Effect of progesterone-induced maturation on CPEB1(6A)-BirA proximity partners in Xenopus laevis oocytes

Xenopus laevis stage VI oocytes expressing CPEB1(6A) fused to the biotin ligase BirA were either left arrested in prophase I or stimulated with progesterone to resume meiosis. Biotinylated neighbours were then captured on streptavidin and compared by mass spectrometry. The 6A mutation blocks the phosphorylations that normally lead to CPEB1 degradation, so the bait persists after stimulation. It still receives the Aurora A phosphorylation that switches CPEB1 from a translational repressor to an activator.

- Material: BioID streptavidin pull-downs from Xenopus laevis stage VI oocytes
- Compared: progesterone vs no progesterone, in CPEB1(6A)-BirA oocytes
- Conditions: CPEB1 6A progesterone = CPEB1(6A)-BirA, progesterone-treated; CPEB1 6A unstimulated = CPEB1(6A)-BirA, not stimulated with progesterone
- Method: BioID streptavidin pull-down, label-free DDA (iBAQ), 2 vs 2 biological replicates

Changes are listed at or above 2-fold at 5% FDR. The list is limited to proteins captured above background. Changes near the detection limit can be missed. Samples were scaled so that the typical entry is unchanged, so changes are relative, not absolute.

Of 532 proteins tested, none was higher and 4 lower in “CPEB1 6A progesterone” than in “CPEB1 6A unstimulated”.

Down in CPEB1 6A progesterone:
Cold-inducible RNA-binding protein A (cirbp-a): 6.1×, 2/2 agree; ATP-dependent RNA helicase ddx6 (ddx6): 4.7×, 2/2 agree; Eukaryotic Translation initiation factor 4E Nuclear import factor 1 S homeolog isoform X3 (eif4enif1): 4.4×, 2/2 agree; Eukaryotic translation initiation factor 4E (XELAEV_18021360mg): 4.4×, 2/2 agree.

The proteins that fall with maturation form the CPEB1 repressor module: 4E-T (eif4enif1), an eIF4E, DDX6 and CIRBP. Their loss fits remodelling of the repressor complex once CPEB1 is activated. The comparison is not corrected for how much bait was expressed in each condition, so part of the drop could reflect lower bait labelling after progesterone.